# DAP3 (Small ribosomal subunit protein mS29) in Homo sapiens (entries 1 to 275 of 826)

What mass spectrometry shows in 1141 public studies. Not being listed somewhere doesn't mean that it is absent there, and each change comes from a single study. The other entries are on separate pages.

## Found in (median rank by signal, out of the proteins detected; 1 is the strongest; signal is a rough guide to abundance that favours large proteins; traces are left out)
  Flp-In T-REx 293 cells: no. 530 of 8300 (1 study)
  chorionic villi: no. 240 of 1500 (1 study)
  NIH:OVCAR-3 cells: no. 430 of 4900 (1 study)
  OVSAHO cells: no. 450 of 5000 (1 study)
  IGROV1 cells: no. 470 of 5200 (1 study)
  cultured breast cell line: no. 640 of 6900 (1 study)
  ES-2 cells: no. 540 of 4800 (1 study)
  KURAMOCHI cells: no. 580 of 5100 (1 study)
  osteosarcoma cells: no. 690 of 7100 (1 study)
  HBLAK cells: no. 430 of 2400 (1 study)
  proximal tubular epithelial cells: no. 700 of 6400 (1 study)
  HEK293T cells (Homo sapiens with Severe acute respiratory syndrome coronavirus 2): no. 650 of 5200 (1 study)
  N/TERT-1 keratinocytes: no. 750 of 6900 (1 study)
  giant cell tumor of bone cells: no. 760 of 7000 (1 study)
  KYSE-270 cells: no. 830 of 8300 (1 study)
  VM-Cub-1 cells: no. 450 of 2400 (1 study)
  JHOC-5 cells: no. 790 of 6900 (2 studies, 500 to 1100)
  bladder cancer cell lines: no. 700 of 4900 (1 study)
  1BR3-hTERT cells: no. 890 of 7400 (1 study)
  Huh7 cells (Homo sapiens with MERS coronavirus): no. 860 of 6900 (1 study)
  SU.86.86 cells: no. 920 of 7900 (1 study)
  CaOV3 cells: no. 740 of 5000 (1 study)
  HEK293A cells: no. 700 of 4400 (1 study)
  MEL202 R625G-DEG cells: no. 950 of 7900 (1 study)
  HSC-6 cells: no. 610 of 3200 (1 study)
  D283 Med cells: no. 1100 of 9600 (1 study)
  SNU-C5 cells (Homo sapiens with Escherichia coli): no. 1000 of 9100 (1 study)
  BT12 cells: no. 540 of 2400 (1 study)
  prostate tumor orthograft (Homo sapiens with Mus musculus): no. 610 of 3000 (1 study)
  prostate cancer cells: no. 960 of 7100 (3 studies, 940 to 1600)
  1321N1 cells: no. 1200 of 11000 (1 study)
  MNT-1 cells: no. 870 of 5800 (2 studies, 390 to 1400)
  tumor pericytes: no. 860 of 5600 (1 study)
  SNU-C5 cells: no. 1000 of 8000 (1 study)
  H441 cells: no. 1000 of 7600 (3 studies, 1000 to 1100)
  RD cells: no. 1000 of 7700 (2 studies, 1000 to 1100)
  NCI-H23 cells: no. 880 of 5400 (2 studies, 570 to 1200)
  EA.hy926 cells: no. 1100 of 7900 (2 studies, 860 to 1300)
  colorectal cancer organoids: no. 960 of 6300 (2 studies, 680 to 1200)
  RH36 cells: no. 800 of 4300 (1 study)
  PSN1 cells: no. 1200 of 8900 (1 study)
  LS180 cells: no. 1300 of 11000 (1 study)
  lymphoma cell lines: no. 1200 of 9100 (1 study)
  glioma stem cells: no. 1100 of 7000 (3 studies, 680 to 1800)
  KM12C cells: no. 1100 of 6800 (1 study)
  KM12 cells: no. 950 of 5500 (2 studies, 810 to 1100)
  Huh7 cells: no. 1100 of 7300 (10 studies, middle half 930 to 1400)
  NB1 cells: no. 1200 of 8300 (2 studies, 1100 to 1300)
  A2780 cells: no. 1000 of 6100 (4 studies, 470 to 1500)
  glioblastoma stem cells: no. 730 of 2900 (2 studies, 510 to 960)
  LS1034 cells: no. 1200 of 7900 (1 study)
  acute myeloid leukemia cells: no. 900 of 4300 (1 study)
  patient-derived tumoroids: no. 1100 of 6600 (1 study)
  MEG-01 cells: no. 1200 of 7300 (2 studies, 950 to 1400)
  osteoblasts: no. 1200 of 7100 (1 study)
  dermal microvascular endothelial cells: no. 1200 of 6700 (2 studies, 1100 to 1200)
  pancreatic cancer cells: no. 1100 of 6300 (3 studies, 720 to 1200)
  HepG2 cells: no. 1100 of 5800 (21 studies, middle half 940 to 1400)
  embryonic stem cells: no. 1200 of 7200 (5 studies, 1200 to 2500)
  A549 cells (Homo sapiens with Simian adenovirus Y25 with Severe acute respiratory syndrome coronavirus 2): no. 1200 of 6400 (1 study)
  H460 cells: no. 1000 of 4800 (2 studies)
  GSC456 glioblastoma stem cells: no. 1200 of 7000 (1 study)
  cholangiocytes: no. 1300 of 7500 (1 study)
  KM12SM cells: no. 1200 of 6700 (1 study)
  TT cells: no. 1300 of 8100 (1 study)
  Huh7 cells (Homo sapiens with SARS coronavirus): no. 1200 of 6500 (1 study)
  KMS-34 cells: no. 1000 of 4700 (1 study)
  LP-1 cells: no. 1400 of 8100 (1 study)
  CD4+ T cells: no. 1300 of 7700 (2 studies, 1100 to 1600)
  OV231 cells: no. 1300 of 7200 (1 study)
  bronchoalveolar lavage fluid: no. 1000 of 4600 (1 study)
  MCF7 and T47D cells: no. 1300 of 7400 (1 study)
  iPSC-derived cardiomyocytes: no. 1200 of 6000 (7 studies, 750 to 1800)
  stem cell-derived cerebral organoids: no. 1200 of 5600 (1 study)
  SK-BR-3 cells: no. 1000 of 4400 (2 studies, 940 to 1100)
  A673 cells: no. 1200 of 5900 (2 studies, 1100 to 1300)
  right atrium: no. 1100 of 5200 (2 studies, 1100 to 1200)
  glioblastoma cells: no. 1300 of 6400 (5 studies, 490 to 2400)
  Panc-1 cells: no. 1200 of 5900 (7 studies, 380 to 2000)
  kidney tubular epithelial cells: no. 1500 of 9200 (1 study)
  OECM-1 cells: no. 1300 of 6700 (1 study)
  OVCAR-3 cells: no. 1400 of 7300 (3 studies, 1200 to 1500)
  neural stem cells: no. 1500 of 8400 (2 studies, 1400 to 1500)
  NALM-6 cells: no. 1400 of 8100 (1 study)
  Panc 10.05 cells: no. 1200 of 5500 (1 study)
  KM12L4a cells: no. 1200 of 5600 (1 study)
  left atrium: no. 1200 of 5300 (1 study)
  colon goblet cells: no. 1300 of 6800 (1 study)
  OMM2.3 cells: no. 940 of 3300 (1 study)
  SW620 cells: no. 1300 of 6500 (5 studies, 1100 to 1800)
  BxPC-3 cells: no. 950 of 3400 (2 studies)
  A549 cells (Homo sapiens with Severe acute respiratory syndrome coronavirus 2): no. 1000 of 4100 (4 studies, 840 to 1500)
  HCT116 cells: no. 1200 of 5100 (34 studies, middle half 900 to 1400)
  gastric cancer cell lines: no. 1400 of 7500 (1 study)
  MOLM-13 cells: no. 1300 of 5800 (3 studies, 930 to 1800)
  A549 cells (Homo sapiens with Influenza A virus): no. 1400 of 7100 (4 studies, 1300 to 1600)
  HL-60 cells: no. 1200 of 5400 (5 studies, 1100 to 1500)
  SW480 cells: no. 1400 of 6700 (8 studies, middle half 1200 to 1400)
  Ramos cells: no. 1100 of 4500 (5 studies, 870 to 2100)
  K562 cells: no. 1300 of 6000 (22 studies, middle half 1100 to 1500)
  cancer cell lines: no. 1400 of 6900 (2 studies, 710 to 2100)
  HD-MB03 cells: no. 1100 of 4300 (2 studies, 840 to 1400)
  T47D cells: no. 1100 of 4300 (8 studies, middle half 1000 to 1500)
  ACH-3P cells: no. 860 of 2600 (1 study)
  SW1463 cells: no. 1600 of 8600 (1 study)
  HSMM-C3 cells: no. 1100 of 4100 (1 study)
  SNU-423 cells: no. 1400 of 6600 (1 study)
  SCC-25 cells: no. 980 of 3300 (1 study)
  heart left ventricle: no. 1300 of 5500 (3 studies, 720 to 1300)
  H1299 cells: no. 1500 of 7300 (3 studies, 1100 to 1900)
  HMy2.C1R cells: no. 1500 of 7700 (1 study)
  WM239A cells: no. 1500 of 7200 (1 study)
  QBI-293 cells: no. 1500 of 7000 (1 study)
  BLM cells: no. 1500 of 7700 (1 study)
  SW1990 cells: no. 1500 of 7000 (1 study)
  1411H cells: no. 800 of 2100 (1 study)
  Huh7 cells (Homo sapiens with Severe acute respiratory syndrome coronavirus 2): no. 1300 of 5900 (2 studies, 1300 to 1400)
  Calu-3 cells (Homo sapiens with Severe acute respiratory syndrome coronavirus 2): no. 1500 of 7400 (4 studies, 1400 to 2200)
  pluripotent stem cells: no. 1300 of 5600 (1 study)
  RC-K8 cells: no. 1600 of 7800 (1 study)
  SH-SY5Y cells: no. 1500 of 7300 (14 studies, middle half 1200 to 1900)
  fibroblasts (Homo sapiens with Human betaherpesvirus 5): no. 1500 of 6900 (1 study)
  pericytes: no. 1400 of 6500 (1 study)
  Huh1 cells: no. 1400 of 5900 (2 studies, 1300 to 1400)
  prostate cancer organoids: no. 1500 of 7100 (1 study)
  colon organoids: no. 1300 of 5400 (2 studies, 1300 to 1400)
  ovarian clear cell carcinoma cells: no. 1400 of 6100 (1 study)
  293T cells: no. 1300 of 5400 (2 studies, 1100 to 1600)
  T-ALL cells: no. 1600 of 7500 (1 study)
  valve interstitial cells: no. 1600 of 7600 (1 study)
  TEX cells: no. 1500 of 6800 (1 study)
  leukemic stem/progenitor cells: no. 1600 of 7800 (1 study)
  induced pluripotent stem cells: no. 1600 of 7700 (15 studies, middle half 1500 to 1800)
  293T cells (Homo sapiens with Severe acute respiratory syndrome coronavirus 2): no. 1600 of 7600 (1 study)
  occipital artery: no. 1200 of 4200 (1 study)
  H4 cells: no. 1300 of 5100 (1 study)
  MelJuSo cells: no. 1300 of 5000 (2 studies)
  HMC3 cells: no. 1700 of 8100 (2 studies, 1500 to 1900)
  SaOS-2 cells: no. 1500 of 7000 (1 study)
  SK-N-SH cells (Homo sapiens with Severe acute respiratory syndrome coronavirus 2): no. 1300 of 4600 (1 study)
  blastocyst: no. 1400 of 5800 (1 study)
  mobilized peripheral blood CD34+ cells: no. 1700 of 8300 (1 study)
  A1847 cells: no. 1200 of 4400 (1 study)
  SK-MEL-28 cells: no. 1600 of 7000 (2 studies, 1500 to 1600)
  LNCaP cells: no. 1300 of 5000 (8 studies, middle half 1000 to 1500)
  SIG-M5 cells: no. 1400 of 5800 (1 study)
  HEK293 cells: no. 1500 of 6000 (45 studies, middle half 1200 to 1700)
  cultured cancer cells: no. 1700 of 8300 (1 study)
  colorectal tumor: no. 1500 of 6100 (3 studies, 1100 to 3200)
  UM-UC-3 cells: no. 1200 of 4100 (2 studies, 900 to 1500)
  HEK293 Flp-In cells: no. 1700 of 8400 (1 study)
  HUVEC-CS cells: no. 1500 of 5900 (1 study)
  diffuse intrinsic pontine glioma cells: no. 970 of 2600 (1 study)
  NCI-H660 cells: no. 1900 of 9500 (1 study)
  H1975 cells: no. 1000 of 3000 (1 study)
  HT-29 cells: no. 1600 of 7100 (6 studies, 1100 to 2300)
  right atrial appendage: no. 1200 of 3900 (1 study)
  iPSC-derived cardiac cells: no. 1600 of 6800 (1 study)
  A549 cells: no. 1500 of 6300 (27 studies, middle half 1300 to 1700)
  Hep3B2.1-7 cells: no. 1600 of 6600 (1 study)
  A375R cells: no. 1400 of 5600 (1 study)
  Calu-3 cells: no. 1700 of 7400 (2 studies, 1600 to 1700)
  NT2 cells: no. 1500 of 6100 (2 studies, 1500 to 1600)
  OKF6/TERT1 cells: no. 1200 of 4100 (1 study)
  MCF10A cells: no. 1300 of 4500 (10 studies, middle half 1100 to 1600)
  SK-MEL-2 cells: no. 1700 of 8000 (1 study)
  pericytes (Homo sapiens with Human immunodeficiency virus 1 with Severe acute respiratory syndrome coronavirus 2): no. 1600 of 6500 (1 study)
  Caki-1 cells: no. 920 of 2200 (1 study)
  A549 cells (Homo sapiens with Human adenovirus C serotype 5): no. 1500 of 5600 (1 study)
  U-87 MG cells: no. 1700 of 7400 (3 studies, 1600 to 1900)
  T-REx-293 cells: no. 1700 of 7100 (2 studies, 1400 to 1900)
  SK-MEL-147 cells: no. 1800 of 8000 (1 study)
  AsPC-1 cells: no. 1400 of 5300 (2 studies)
  U2OS cells: no. 1400 of 4800 (20 studies, middle half 1000 to 1500)
  OCI cells: no. 1100 of 2900 (1 study)
  fibroblasts (Homo sapiens with human cytomegalovirus): no. 1600 of 6600 (1 study)
  A549-ACE2 cells (Homo sapiens with Severe acute respiratory syndrome-related coronavirus): no. 1500 of 5700 (1 study)
  pericytes (Homo sapiens with Severe acute respiratory syndrome coronavirus 2): no. 1600 of 6500 (1 study)
  skin organoid epidermis: no. 1700 of 7100 (1 study)
  TIG-3 cells: no. 1600 of 6700 (1 study)
  GAMG cells: no. 1700 of 7000 (2 studies, 1400 to 1900)
  organotypic epidermis: no. 1600 of 6700 (1 study)
  left ventricle: no. 1400 of 5000 (5 studies, 840 to 1800)
  bone marrow mesenchymal stem cells: no. 1500 of 5500 (2 studies, 850 to 2100)
  MDA-MB-468 cells: no. 1500 of 5600 (5 studies, 980 to 2100)
  PNT1A cells: no. 1500 of 5300 (1 study)
  A375 cells: no. 1600 of 6000 (13 studies, middle half 1300 to 1900)
  gingival epithelial cells: no. 680 of 1100 (1 study)
  enteroids: no. 1600 of 6300 (1 study)
  OCI-Ly1 cells: no. 1800 of 7900 (1 study)
  KG-1a cells: no. 1600 of 6000 (1 study)
  BT-20 cells: no. 1600 of 6000 (2 studies, 1200 to 1900)
  A549-ACE2 cells (Homo sapiens with Severe acute respiratory syndrome coronavirus 2): no. 1500 of 5700 (3 studies, 1300 to 2500)
  SUM159PT cells: no. 1500 of 5600 (5 studies, 1200 to 2400)
  MCF-7 cells: no. 1400 of 4800 (28 studies, middle half 1200 to 1700)
  intestinal epithelial cell monolayers: no. 1500 of 5500 (1 study)
  HEK293T cells: no. 1500 of 5400 (43 studies, middle half 1100 to 1800)
  SK-N-BE(2) cells: no. 1700 of 6600 (2 studies, 1600 to 1700)
  IMR-90 cells: no. 1800 of 7500 (1 study)
  CD4+ CAR-T cells: no. 1500 of 5100 (1 study)
  OPM-2 cells: no. 1900 of 8100 (1 study)
  A549-ACE2 cells: no. 1600 of 5700 (3 studies, 1200 to 2400)
  colon cancer cells: no. 1600 of 6100 (1 study)
  A549 cells (Homo sapiens with Influenza B virus): no. 1500 of 5300 (1 study)
  temporal cortex: no. 1500 of 5300 (1 study)
  LS174T cells: no. 1400 of 4700 (2 studies, 1100 to 1800)
  iPSC-derived neuronal cells: no. 1800 of 7600 (1 study)
  PLB-985 cells: no. 1600 of 5900 (1 study)
  mammary xenograft tumor (Homo sapiens with Mus musculus): no. 1900 of 8100 (1 study)
  lung adenocarcinoma cells: no. 1800 of 7100 (2 studies, 780 to 2700)
  brain endothelial cells: no. 1900 of 8500 (1 study)
  induced neurons: no. 1700 of 6700 (4 studies, 310 to 2000)
  distal colon: no. 830 of 1600 (1 study)
  Ewing sarcoma xenograft tumors (Homo sapiens with Mus musculus): no. 1600 of 5600 (1 study)
  WaGa cells (Homo sapiens with Merkel cell polyomavirus): no. 1400 of 4200 (1 study)
  SKOV3-IP1 cells: no. 1700 of 6300 (1 study)
  AML blasts: no. 1600 of 5800 (2 studies, 730 to 2500)
  OCI-AML5 cells: no. 1600 of 5900 (1 study)
  RERF-LC-KJ cells: no. 1200 of 3300 (1 study)
  Huh-7 Lunet cells: no. 1100 of 2700 (1 study)
  lung endothelial cells: no. 2000 of 8500 (1 study)
  Jurkat cells: no. 1700 of 6300 (16 studies, middle half 1300 to 2000)
  DKFZ-BT40 cells: no. 1600 of 5600 (1 study)
  786-O cells: no. 860 of 1600 (1 study)
  DKFZ-BT66 cells: no. 1600 of 5700 (1 study)
  SD-1 cells: no. 1600 of 5700 (1 study)
  A431 cells: no. 1700 of 6200 (4 studies, 1500 to 1800)
  mesangial cells: no. 1800 of 6800 (1 study)
  myocardium: no. 1100 of 2800 (1 study)
  JSQ-3 cells: no. 1200 of 3300 (1 study)
  BT-474 cells: no. 1600 of 5800 (4 studies, 880 to 2100)
  PL-21 cells: no. 1600 of 5700 (1 study)
  AML cells: no. 1600 of 5800 (4 studies, 1300 to 2400)
  cardiac organoids: no. 1600 of 5200 (2 studies, 1200 to 1900)
  MM.1S cells: no. 1600 of 5600 (8 studies, middle half 1400 to 1800)
  ERα-CALUX cells: no. 1500 of 4700 (1 study)
  C1R cells: no. 1000 of 2200 (1 study)
  T24 cells: no. 1600 of 5700 (3 studies, 810 to 1800)
  transplanted colon organoids: no. 1500 of 4700 (1 study)
  iPS cells: no. 1300 of 3800 (4 studies, 1200 to 1600)
  LM3 cells: no. 1600 of 5300 (1 study)
  BE(2)-C cells: no. 1600 of 5400 (2 studies, 880 to 2300)
  RPMI-8226 cells: no. 1700 of 6200 (2 studies, 1700 to 1800)
  MM6 cells: no. 1700 of 5900 (1 study)
  kidney endothelial cells: no. 2000 of 8500 (1 study)
  SW1710 cells: no. 1100 of 2500 (1 study)
  triple-negative breast cancer cells: no. 1000 of 2300 (1 study)
  liver metastasis: no. 1800 of 7000 (1 study)
  NCI-H292 cells: no. 980 of 2000 (1 study)
  MO3.13 cells: no. 1200 of 3200 (1 study)
  limbal epithelial stem cells: no. 1400 of 4100 (1 study)
  SCaBER cells: no. 1600 of 5400 (1 study)
  telencephalic organoids: no. 1700 of 5900 (1 study)
  MIA PaCa-2 cells: no. 1700 of 6100 (9 studies, middle half 1200 to 2100)
  iPSC-derived astrocytes: no. 1800 of 6800 (4 studies, 1000 to 2600)
  PC-3 cells: no. 1700 of 5800 (10 studies, middle half 1200 to 2000)
  iPSC-derived cardioids: no. 1500 of 4600 (1 study)
  MCF7-TR cells: no. 790 of 1300 (1 study)
  KG-1 cells: no. 1700 of 6000 (1 study)
  iPSC-derived macrophages: no. 1500 of 4500 (4 studies, 1200 to 1600)
  germinal vesicle oocytes: no. 1700 of 6000 (1 study)
  CuFi-5 cells: no. 1300 of 3700 (1 study)
  HFF-1 cells (Homo sapiens with Human betaherpesvirus 5): no. 1600 of 5100 (1 study)
  Caco-2 cells (Homo sapiens with Severe acute respiratory syndrome coronavirus 2): no. 1600 of 5100 (4 studies, 1000 to 2400)
  VCaP cells: no. 1800 of 6300 (2 studies, 1400 to 2100)
  LN-229 cells: no. 1200 of 2900 (1 study)
  endothelial colony forming cells: no. 2000 of 8300 (1 study)
  ARPE-19 cells: no. 1800 of 6600 (2 studies, 980 to 2600)
  CHLA-266 cells: no. 1200 of 2700 (1 study)
  THP-1 macrophages (Homo sapiens with Vaccinia virus): no. 1900 of 7200 (1 study)
  OE33 cells: no. 1500 of 4600 (2 studies, 1000 to 2000)
  A431/CCKBR cells: no. 1300 of 3500 (1 study)
  iPSC-derived endothelial cells: no. 1800 of 6700 (1 study)
  MV4-11 cells: no. 1800 of 6300 (6 studies, 1300 to 2300)
  NBL-S cells: no. 1400 of 3900 (1 study)